# Aldh1a1 – Aldehyde dehydrogenase 1A1 in Rattus norvegicus [P51647]

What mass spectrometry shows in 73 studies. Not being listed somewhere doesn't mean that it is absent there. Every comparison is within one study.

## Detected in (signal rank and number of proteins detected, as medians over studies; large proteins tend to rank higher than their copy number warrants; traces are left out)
- bronchoalveolar lavage fluid  #8 of 470 (1 study)
- lung  #73 of 5100 (3 studies, 49 to 120)
- Sertoli cells  #130 of 4400 (1 study)
- neurointermediate lobe of pituitary  #240 of 7400 (2 studies, 230 to 260)
- left atrium  #230 of 5600 (1 study)
- kidney  #210 of 4000 (6 studies, 89 to 280)
- right atrium  #260 of 5700 (1 study)
- testis  #220 of 3000 (4 studies, 100 to 240)
- ovary  #220 of 2400 (1 study)
- liver microtissues  #140 of 880 (1 study)
- liver  #260 of 3000 (14 studies, middle half 160 to 510)
- prostate  #310 of 3900 (1 study)
- kidney tubules  #400 of 5900 (1 study)
- submandibular gland  #520 of 4700 (1 study)
- left ventricle  #570 of 5400 (1 study)
- saliva  #160 of 360 (1 study)
- primary hepatocytes  #420 of 2200 (1 study)
- cochlea  #420 of 2000 (1 study)
- right ventricle  #540 of 3200 (2 studies, 490 to 580)
- heart  #580 of 3100 (12 studies, middle half 500 to 700)
- urine  #490 of 1900 (1 study)
- trigeminal ganglion  #880 of 4800 (1 study)
- spermatocytes  #980 of 4300 (1 study)
- glomerulus  #1200 of 6200 (1 study)
- spinal cord  #1200 of 6200 (3 studies, 310 to 3000)
- heart left ventricle  #900 of 3300 (4 studies, 690 to 1500)
- cerebellar white matter  #1300 of 4900 (1 study)
- nucleus accumbens  #1500 of 5900 (2 studies, 580 to 2400)
- INS-1 832/13 cells  #1100 of 3200 (1 study)
- INS-1 cells  #1400 of 5000 (1 study)
- spermatids  #1300 of 4200 (1 study)
- heart ventricle  #930 of 2100 (1 study)
- cardiomyocyte-neuron co-culture  #1100 of 2500 (1 study)
- skeletal muscle  #1400 of 2600 (2 studies, 1100 to 1700)
- cerebellum molecular layer  #2000 of 5100 (1 study)
- lateral septum  #1700 of 3800 (1 study)
- brain  #1600 of 2800 (7 studies, 1200 to 1900)
- neocortex  #1700 of 3300 (1 study)
- cardiomyocytes  #2600 of 5500 (1 study)
- hippocampus  #2700 of 5600 (5 studies, 960 to 4300)
- frontal cortex  #2700 of 5800 (2 studies, 1500 to 4000)
- INS-1E cells  #4700 of 10000 (1 study)

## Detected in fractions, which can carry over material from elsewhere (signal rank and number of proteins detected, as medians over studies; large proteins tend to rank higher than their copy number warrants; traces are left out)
- outer renal cortex, depleted of abundant proteins  #24 of 1500 (1 study)
- juxtamedullary renal cortex, depleted of abundant proteins  #33 of 1500 (1 study)
- striatum, membranes  #330 of 2400 (1 study)
- liver, microsomes  #510 of 5400 (1 study)
- primary hepatocytes, culture medium  #210 of 720 (1 study)

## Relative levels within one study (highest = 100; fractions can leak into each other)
- left atrium 100, right atrium 65, right ventricle 41, left ventricle 29
- kidney 100, lung 100, liver 88, testis 57, down to spleen 1
- lung 100, kidney 92, testis 59, skeletal muscle 5
- kidney 100, testis 59, liver 59, brain 8
- fractions of INS-1E cells: cytoplasm 100, whole 32

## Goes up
- spontaneously hypertensive vs normotensive Wistar Kyoto rats at 30 weeks [cerebral arteries of spontaneously hypertensive rats vs cerebral arteries of Wistar Kyoto rats]: 1.7-fold (n=4)
- spontaneously hypertensive vs Wistar Kyoto rats, both 40 weeks old [frontal cortex of 40-week-old rats]: 1.5-fold (n=4)
- Rbm20 knockout vs wild type [ventricular heart tissue of 3-week-old rats]: 1.8-fold (n=8)
- high-dose disulfiram vs control diet [liver of adult male Sprague-Dawley rats fed a standard diet]: 2.1-fold (n=8)
- ZSF1 obese HFpEF vs WKY control [liver of rats]: 4.2-fold (n=5)
- 750 µM phenobarbital (72 h) vs untreated [rat 3D liver microtissues (spheroids of hepatocytes)]: 1.4-fold (n=4)
- bronchopulmonary dysplasia model with vehicle vs sham [lungs of neonatal rats]: 1.6-fold (n=6)

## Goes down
- bile acid diet (1% w/w, 10 days) vs control diet [colonic epithelial cells isolated from male Wistar Munich rats]: 2.5-fold (n=5)
- 25 Gy irradiation vs non-irradiated control, 3 days after [heart tissue of adult male Lewis rats]: 1.3-fold (n=3)
- NHE6 knockout vs wild type [hippocampus of 8.5-month-old male rats]: 1.5-fold (n=7)

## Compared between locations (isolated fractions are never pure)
- brain vs liver [Rattus norvegicus]: 5.8-fold lower (n=3)
- cytoplasm vs total lysate [Rattus norvegicus INS-1E cells]: 2.4-fold higher (n=3)
- kidney vs liver [Rattus norvegicus]: 1.5-fold higher (n=3)
- tubules vs glomeruli, after ex vivo perifusion [Rattus norvegicus]: 5.4-fold higher (n=3)
- left atrium vs left ventricle [heart tissue of rats]: 2.6-fold higher (n=3)
- liver vs brain [Rattus norvegicus]: 29-fold higher (n=8, technical repeats)
- right atrium vs right ventricle [heart tissue of rats]: 1.6-fold higher (n=3)
- skeletal muscle vs heart [Rattus norvegicus]: 3.1-fold lower (n=8, technical repeats)
- leg muscle vs kidney [Rattus norvegicus]: 17-fold lower (n=4)
- testis vs liver, both fresh frozen [Rattus norvegicus]: 2.3-fold higher (n=4)
- testis vs kidney [Rattus norvegicus]: 1.5-fold lower (n=4)